# Quinate dehydrogenase (Quinone) (quiA) in Pseudomonas putida

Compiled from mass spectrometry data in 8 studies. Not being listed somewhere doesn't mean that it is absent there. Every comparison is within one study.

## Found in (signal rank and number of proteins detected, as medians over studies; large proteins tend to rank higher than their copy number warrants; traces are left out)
• cultured cells [#1100 of 2400 (6 studies, 570 to 1700)]

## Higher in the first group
• engineered Pseudomonas putida KT2440 strain grown in M9 minimal medium; p-coumarate added to D-alanine and L-malate vs D-alanine and L-malate alone: 16× (n=3)
• Pseudomonas putida KT2440 strain HGL0500 cultured in M9 glucose medium; isoprenol vs no isoprenol: 3.5× (n=3)
• Pseudomonas putida KT2440 CRISPRi strains engineered for isoprenol production; CRISPRi PP_0814+PP_0815+PP_1506 vs control strain: 3.7× (n=3)

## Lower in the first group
• engineered Pseudomonas putida KT2440 strain grown in M9 minimal medium; L-malate added to D-alanine vs D-alanine alone: 3.2× (n=3)
• Pseudomonas putida KT2440 CRISPRi strains engineered for isoprenol production; CRISPRi PP_0368+PP_0812+PP_4189 vs control strain: 4× (n=3)
• Pseudomonas putida KT2440 CRISPRi strains engineered for isoprenol production; CRISPRi PP_0751+PP_4191 vs control strain: 4.8× (n=3)